# acu-6 (Phosphoenolpyruvate carboxykinase (ATP)), Neurospora crassa

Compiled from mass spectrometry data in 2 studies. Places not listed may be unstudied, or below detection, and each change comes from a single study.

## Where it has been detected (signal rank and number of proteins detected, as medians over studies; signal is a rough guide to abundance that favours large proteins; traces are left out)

- conidia — no. 100 of 3600 (1 study)
- mycelium — no. 510 of 3600 (1 study)
- cultured cells — no. 690 of 3600 (1 study)